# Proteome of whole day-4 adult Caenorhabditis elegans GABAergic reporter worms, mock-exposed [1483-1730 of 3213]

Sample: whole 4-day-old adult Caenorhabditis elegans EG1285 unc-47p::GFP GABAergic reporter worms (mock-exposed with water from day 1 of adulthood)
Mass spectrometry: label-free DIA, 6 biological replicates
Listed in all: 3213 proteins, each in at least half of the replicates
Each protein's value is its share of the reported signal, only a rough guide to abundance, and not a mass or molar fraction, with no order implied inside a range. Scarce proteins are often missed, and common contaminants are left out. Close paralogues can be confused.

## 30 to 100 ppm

| Gene | Protein id | Name |
| --- | --- | --- |
| aak-2 | Q95ZQ4 | 5'-AMP-activated protein kinase catalytic subunit alpha-2 |
| acdh-9 | Q95YB2 | Acyl CoA DeHydrogenase |
| acl-14 | A0A486WXW2 | PlsC domain-containing protein |
| acl-2 | Q22267 | Putative 1-acyl-sn-glycerol-3-phosphate acyltransferase acl-2 |
| acox-1.1 | O62140 | Acyl-coenzyme A oxidase acox-1.1 |
| acox-1.2 | O62137 | Acyl-coenzyme A oxidase acox-1.2 |
| acs-5 | Q9XWD1 | Long-chain-fatty-acid--CoA ligase |
| adr-1 | Q9U3D6 | A-to-I RNA editing regulator adr-1 |
| ain-2 | A0A2C9C2E8 | ALG-1 INteracting protein |
| ajm-1 | A0A1C3NSL9 | Apical junction molecule ajm-1 |
| akap-1 | Q09285 | KH domain-containing protein akap-1 |
| alh-4 | A0A486WWU7 | Aldehyde dehydrogenase |
| aprt-1 | P91455 | Adenine phosphoribosyltransferase |
| arf-3 | G5EFK4 | ADP-ribosylation factor |
| B0024.11 | Q17426 | Putative pseudouridine synthase B0024.11 |
| B0228.7 | Q09438 | S-methyl-5'-thioadenosine phosphorylase |
| bicd-1 | V6CJ04 | Protein bicaudal D homolog |
| bud-31 | P34313 | Protein BUD31 homolog |
| C02F12.5 | Q11101 | BPTI/Kunitz inhibitor domain-containing protein C02F12.5 |
| C08E8.4 | G5EFJ3 | NADAR domain-containing protein |
| C11D2.4 | O45069 | Queuosine salvage protein |
| C18B2.4 | Q18075 | GRAM domain-containing protein |
| C24H12.4 | O17157 | RNA helicase |
| C35A5.8 | Q18476 | Importin N-terminal domain-containing protein |
| C49A9.9 | Q9BKP7 | FHA domain-containing protein |
| C55A6.6 | O17721 | C-factor |
| cap-2 | P34686 | F-actin-capping protein subunit beta |
| ccar-1 | A0A0S4XR43 | SAP domain-containing protein |
| ccf-1 | Q17345 | CCR4-NOT transcription complex subunit 7 |
| cdc-42 | Q05062 | Cell division control protein 42 homolog |
| cdc-5l | G5EFC4 | Cell Division Cycle related |
| cdk-1 | P34556 | Cyclin-dependent kinase 1 |
| cdr-6 | G5EET3 | CaDmium Responsive |
| CELE_D2030.2 | P90788 | ATP-dependent Clp protease ATP-binding subunit clpX-like, mitochondrial |
| CELE_F01G4.4 | I2HAE5 | CNH domain-containing protein |
| CELE_F07A11.5 | Q19133 | Ribokinase |
| CELE_F13D12.5 | Q19393 | Transmembrane protein |
| CELE_F19F10.3 | O01516 | DUF4440 domain-containing protein |
| CELE_F21C10.7 | Q19663 | Alpha-galactosidase |
| CELE_F22B8.7 | O45394 | MOSC domain-containing protein |
| CELE_F38A5.2 | H2KZA2 | TraB domain-containing protein |
| CELE_F39H2.3 | G5EE11 | GCV_T domain-containing protein |
| CELE_F46G10.1 | Q20476 | BTB domain-containing protein |
| CELE_F55F8.2 | P91340 | RNA helicase |
| CELE_K08D8.6 | G5ECH9 | CUB_2 domain-containing protein |
| CELE_K11H12.7 | P91372 | Protein quiver |
| CELE_M01F1.4 | Q21453 | Transmembrane protein |
| CELE_M106.3 | Q0G839 | Prostaglandin reductase 2 |
| CELE_R02F2.9 | Q95QC2 | RF_PROK_I domain-containing protein |
| CELE_R08E3.1 | Q21850 | EGF-like domain-containing protein |
| CELE_R09H10.5 | Q21884 | EGF-like domain-containing protein |
| CELE_R11H6.5 | O62349 | DZF domain-containing protein |
| CELE_R53.5 | Q22020 | Peroxiredoxin-like 2A |
| CELE_T02D1.8 | G5ECA7 | DUF4440 domain-containing protein |
| CELE_T07D3.9 | H2L0J4 | HotDog ACOT-type domain-containing protein |
| CELE_T09A5.15 | Q7YTK7 | Small integral membrane protein 26 |
| CELE_T24B8.3 | Q22719 | Prothymosin alpha |
| CELE_Y111B2A.12 | E0R7L2 | WD_REPEATS_REGION domain-containing protein |
| CELE_Y16B4A.2 | K8ESM2 | Carboxypeptidase |
| CELE_Y18D10A.11 | Q9XW20 | Dynein regulatory complex subunit 4 |
| CELE_Y38E10A.22 | H2KMK6 | Armadillo-type protein |
| CELE_Y42H9AR.1 | Q9N3Y1 | GRASP55_65 domain-containing protein |
| CELE_Y45F10B.13 | G5EDA8 | Chitin-binding type-2 domain-containing protein |
| CELE_Y45F10D.7 | O62477 | WD_REPEATS_REGION domain-containing protein |
| CELE_Y54G11A.7 | Q9XW01 | Tetratricopeptide repeat protein 38 |
| CELE_Y54G2A.32 | Q95XX6 | DUF148 domain-containing protein |
| CELE_Y71H2AM.11 | Q9BL46 | M20_dimer domain-containing protein |
| CELE_Y71H2AM.2 | Q9BL29 | Phosphatidylinositol-4,5-bisphosphate 4-phosphatase |
| CELE_Y82E9BR.18 | Q9BKR5 | Nuclear export mediator factor NEMF |
| CELE_ZK546.2 | Q23526 | Leucine Rich repeat-containing domain protein |
| CELE_ZK970.7 | Q23683 | DUF148 domain-containing protein |
| clec-88 | Q86NG3 | C-type lectin domain-containing protein 88 |
| clp-4 | Q8IAA9 | Calpain clp-4 |
| clp-7 | Q9N4B1 | Calpain catalytic domain-containing protein |
| cls-2 | P32744 | Protein CLASP-2 |
| coq-3 | O18235 | Ubiquinone biosynthesis O-methyltransferase, mitochondrial |
| coq-6 | O01884 | Ubiquinone biosynthesis monooxygenase COQ6, mitochondrial |
| cpt-1 | Q9U2F2 | carnitine O-palmitoyltransferase |
| crn-2 | G5EG18 | Cell death-related nuclease 2 |
| csn-3 | Q9N425 | COP9 signalosome complex subunit 3 |
| csn-6 | Q95PZ0 | COP9 signalosome complex subunit 6 |
| csq-1 | Q20203 | Calsequestrin |
| cul-1 | Q17389 | Cullin-1 |
| cyn-13 | Q9U2S6 | Peptidyl-prolyl cis-trans isomerase E |
| cyn-15 | Q9U1Q3 | PPIase cyclophilin-type domain-containing protein |
| dbr-1 | Q966M6 | Lariat debranching enzyme |
| dcn-1 | Q9U3C8 | Defective in cullin neddylation protein 1 |
| ddi-1 | Q17569 | Protein DDI1 homolog 1 |
| dgn-1 | Q22629 | Dystroglycan 1 |
| dhod-1 | O01815 | Dihydroorotate dehydrogenase (quinone), mitochondrial |
| dhrs-4 | G5EGA6 | Dehydrogenase/reductase SDR family member 4 |
| dhs-19 | Q22392 | DeHydrogenases, Short chain |
| dnc-3 | Q965K5 | DyNactin Complex component |
| dnj-16 | C1P627 | J domain-containing protein |
| dur-1 | Q19790 | Dauer Up-Regulated |
| eas-1 | Q20263 | Probable Golgi transport protein 1 |
| eat-3 | Q18965 | Dynamin-like 120 kDa protein, mitochondrial |
| ekl-6 | Q22528 | RTP1_C1 domain-containing protein |
| elo-6 | Q20303 | Long chain fatty acid elongase 6 |
| emb-9 | P17139 | Collagen alpha-1(IV) chain |
| emc-1 | H2L0C0 | ER membrane protein complex subunit 1 |
| epg-3 | Q9XWU8 | Ectopic P granules protein 3 |
| erfa-1 | O16520 | Eukaryotic peptide chain release factor subunit 1 |
| erl-1 | A3QMC6 | Erlin |
| F14E5.2 | Q19459 | Golgi apparatus protein 1 homolog |
| F26E4.3 | P90850 | Uncharacterized peptidase C1-like protein F26E4.3 |
| F40F8.1 | Q20230 | UMP-CMP kinase 2 |
| F52C9.3 | Q10123 | Uncharacterized protein F52C9.3 |
| faah-4 | Q9U217 | Monoglyceride lipase faah-4 |
| fard-1 | Q9TZL9 | Fatty acyl-CoA reductase |
| fat-2 | G5EGA5 | Delta(12) fatty acid desaturase fat-2 |
| fmo-2 | G5EBJ9 | Flavin-containing monooxygenase |
| fubl-2 | Q23487 | K Homology domain-containing protein |
| gbf-1 | G5EGS5 | Golgi-specific brefeldin A-resistance guanine nucleotide exchange factor 1 homolog |
| gcp-2.1 | P91406 | Glutamate carboxypeptidase 2 homolog |
| glrx-22 | Q3Y400 | Glutaredoxin domain-containing protein |
| glt-1 | Q10901 | Excitatory amino acid transporter |
| haf-4 | Q9TZD9 | HAlF transporter (PGP related) |
| hcf-1 | G5EC23 | Host cell factor homolog hcf-1 |
| hint-1 | P53795 | Histidine triad nucleotide-binding protein 1 |
| his-24 | P10771 | Histone 24 |
| hmg-12 | G5EDQ2 | High mobility group protein hmg-12 |
| hrde-1 | Q09249 | Argonaute protein hrde-1 |
| hsp-12.3 | Q20164 | SHSP domain-containing protein |
| htp-3 | O01820 | HORMA domain-containing protein |
| igdb-2 | O18023 | Ig-like and fibronectin type-III domain-containing protein 2 |
| imph-1 | A0A8D9MHE6 | IMP Homolog |
| ipla-1 | G5EEM9 | Intracellular phospholipase A1 |
| itsn-1 | Q9U2T9 | ITSN (Intersectin) family |
| itx-1 | A0A078BPJ4 | InTestinal NeureXin-like |
| K02D10.1 | P34492 | Putative NipSnap protein K02D10.1 |
| K02F3.2 | Q21153 | Probable calcium-binding mitochondrial carrier K02F3.2 |
| K12H4.3 | P34524 | Ribosome biogenesis protein BRX1 homolog |
| K12H4.7 | P34528 | Putative serine protease K12H4.7 |
| lbp-1 | Q20223 | Fatty acid-binding protein homolog 1 |
| lbp-4 | Q23092 | Fatty acid-binding protein homolog 4 |
| lin-15B | Q27395 | Protein lin-15B |
| lin-5 | P45970 | Spindle apparatus protein lin-5 |
| lin-54 | Q95QD7 | Protein lin-54 |
| lmd-3 | A0A486WTT8 | LysM domain-containing protein |
| lmtr-5 | O17268 | Late endosomal/lysosomal adaptor and MAPK and MTOR activator 5 |
| lpd-6 | O44991 | Brix domain-containing protein |
| lsm-3 | Q9U1W8 | U6 snRNA-associated Sm-like protein LSm3 |
| mask-1 | Q21920 | Ankyrin repeat and KH domain-containing protein mask-1 |
| mat-3 | Q19294 | Cell division cycle protein 23 homolog |
| mec-12 | P91910 | Tubulin alpha-3 chain |
| mma-1 | Q17974 | Leucine-rich PPR motif-containing protein, mitochondrial |
| mop-25.2 | O18211 | MO25-like protein 2 |
| mpk-1 | P39745 | Mitogen-activated protein kinase mpk-1 |
| mrpl-1 | Q7KPW7 | Mitochondrial Ribosomal Protein, Large |
| mrpl-2 | O45110 | Ribosomal_L2_C domain-containing protein |
| mrpl-28 | O76606 | 39S ribosomal protein L28, mitochondrial |
| mrpl-34 | O02220 | L51_S25_CI-B8 domain-containing protein |
| mrpl-4 | O17005 | Mitochondrial Ribosomal Protein, Large |
| mrpl-41 | P90993 | Large ribosomal subunit protein mL41 |
| mrps-16 | Q10129 | Small ribosomal subunit protein bS16m |
| mrps-17 | Q11189 | Small ribosomal subunit protein uS17m |
| mrps-18b | Q22470 | Mitochondrial Ribosomal Protein, Small |
| mrps-5 | Q93425 | Small ribosomal subunit protein uS5m |
| mrrf-1 | P91478 | Ribosome-recycling factor, mitochondrial |
| msi-1 | G5EFS2 | RNA-binding protein Musashi homolog 1 |
| mtr-4 | Q23223 | mRNA transport homolog 4 |
| mtss-1 | P34496 | Single-stranded DNA-binding protein, mitochondrial |
| mtx-2 | P34599 | Metaxin-2 homolog |
| nath-10 | O01757 | RNA cytidine acetyltransferase |
| ncbp-2 | Q93594 | Nuclear cap-binding protein subunit 2 |
| nduf-2.2 | Q22800 | Complex I-49kD |
| npp-1 | Q21295 | Nup54 domain-containing protein |
| npp-15 | P34343 | Nuclear pore complex protein 15 |
| npp-16 | Q7K6X4 | Nuclear pore complex protein npp-16 |
| npp-5 | Q19131 | Nuclear pore complex protein 5 |
| nprt-1 | Q95XX1 | Nicotinate phosphoribosyltransferase |
| odr-8 | Q94218 | Ufm1-specific protease |
| ogdh-2 | Q23629 | Probable 2-oxoadipate dehydrogenase complex component E1 homolog |
| pat-2 | P34446 | Integrin alpha pat-2 |
| pat-6 | O16785 | Paralyzed arrest at two-fold protein 6 |
| pbrm-1 | G5EEY5 | HMG box domain-containing protein |
| pbs-7 | P90868 | Proteasome subunit beta |
| pqn-70 | Q7JLH5 | Prion-like-(Q/N-rich)-domain-bearing protein |
| pqn-87 | A5PEX6 | MATH domain-containing protein |
| prdh-1 | O45228 | Proline dehydrogenase 1, mitochondrial |
| prp-17 | O44729 | WD_REPEATS_REGION domain-containing protein |
| prp-38 | Q18942 | Pre-mRNA-splicing factor 38 |
| prp-4 | Q93339 | SFM domain-containing protein |
| prp-9 | Q22469 | Matrin-type domain-containing protein |
| prx-14 | Q93930 | Peroxisomal membrane protein PEX14 |
| psme-3 | Q95PZ7 | ProteaSoME activator subunit |
| ptps-1 | O02058 | Putative 6-pyruvoyl tetrahydrobiopterin synthase |
| R102.4 | Q21890 | Uncharacterized protein R102.4 |
| ragc-1 | G5EGB3 | RAs-related GTP binding protein C homolog |
| ran-3 | Q18211 | Regulator of chromosome condensation |
| rbd-1 | Q9XU67 | RBD (RNA binding domain) protein |
| rbm-28 | O62325 | RNA Binding Motif protein homolog |
| rbm-39 | Q8MXS6 | RNA Binding Motif protein homolog |
| rfc-4 | P53016 | Replication factor C subunit 4 |
| rhi-1 | Q20496 | Probable rho GDP-dissociation inhibitor |
| rml-4 | Q17556 | NAD(P)-bd_dom domain-containing protein |
| rpa-2 | Q95Y97 | RPA_C domain-containing protein |
| rpac-19 | P34476 | Probable DNA-directed RNA polymerases I and III subunit RPAC2 |
| sars-2 | G5EF77 | serine--tRNA ligase |
| sbds-1 | Q23202 | Ribosome maturation protein SBDS |
| sftb-1 | G5EEQ8 | SF3b1 domain-containing protein |
| sftb-2 | O16997 | PSP domain-containing protein |
| sfxn-5 | Q5FC79 | Sideroflexin-5 |
| skr-12 | G5EGD5 | Skp1-related protein |
| sma-1 | A0A486WUT8 | Spectrin beta chain |
| smc-3 | B2FDA8 | Structural maintenance of chromosomes protein 3 |
| smrd-1 | G5EDG2 | SWI/SNF-related matrix-associated actin-dependent regulator of chromatin subfamily A containing DEAD/H box 1 homolog |
| snx-6 | D9PTP5 | PX domain-containing protein |
| spd-5 | P91349 | Spindle-defective protein 5 |
| spds-1 | B4E3X6 | PABS domain-containing protein |
| src-1 | G5EE56 | Tyrosine protein-kinase src-1 |
| srp-2 | O17365 | SERPIN domain-containing protein |
| ssp-35 | Q20815 | MSP domain-containing protein |
| sup-36 | Q94207 | SUPpressor |
| T26C12.1 | O61856 | 2-hydroxyacyl-CoA lyase 2 |
| T27F2.1 | Q22836 | Uncharacterized protein T27F2.1 |
| T28D9.4 | Q10023 | Uncharacterized protein T28D9.4 |
| tat-5 | G5EBH1 | Probable phospholipid-transporting ATPase tat-5 |
| tbg-1 | P34475 | Tubulin gamma chain |
| tcer-1 | Q95PX7 | WW domain-containing protein |
| tin-44 | O02161 | Probable mitochondrial import inner membrane translocase subunit tin-44 |
| tli-1 | Q93565 | ToLlIp homolog |
| tmed-10 | Q20546 | GOLD domain-containing protein |
| tofu-6 | Q09293 | Embryonic developmental protein tofu-6 |
| tps-2 | O45380 | Alpha,alpha-trehalose-phosphate synthase [UDP-forming] 2 |
| trm-1 | Q23270 | tRNA (guanine(26)-N(2))-dimethyltransferase |
| ttc-1 | O44951 | TPR_REGION domain-containing protein |
| ttll-12 | Q09512 | Tubulin--tyrosine ligase-like protein 12 |
| ttr-14 | Q22192 | TransThyretin-Related family domain |
| txdc-12.2 | Q9N5S7 | ThioredoXin Domain Containing protein homolog |
| tyr-2 | Q9XUS8 | TYRosinase |
| ubc-14 | Q9U1Q1 | UBC core domain-containing protein |
| ubh-4 | Q09444 | Ubiquitin carboxyl-terminal hydrolase ubh-4 |
| ubxn-2 | Q9N2W5 | UBX domain-containing protein 2 |
| ubxn-6 | Q8WTJ4 | UBX domain-containing protein 6 |
| ufd-3 | G5EES6 | Ubiquitin fusion degradation protein 3 homolog |
| uggt-1 | Q9GPA0 | UDP-Glucose Glycoprotein glucosylTransferase |
| ugt-26 | B1Q250 | UDP-glucuronosyltransferase |
| vha-6 | G5EGP4 | V-type proton ATPase 116 kDa subunit a 3 |
| vps-35 | Q21053 | Vacuolar protein sorting-associated protein 35 |
| wago-1 | Q21770 | Argonaute protein wago-1 |
| xdh-1 | O17892 | xanthine dehydrogenase |
| Y43F8C.13 | Q9XWN7 | Nucleoside hydrolase |
| Y45F10C.2/C08F11.12 | O45941 | UPF0375 protein Y45F10C.2 |
| zig-1 | G5EGI7 | Zwei Ig domain protein zig-1 |
| ZK795.3 | O62518 | Brix domain-containing protein ZK795.3 |
| zmp-4 | A0A3B1E3U1 | ZnMc domain-containing protein |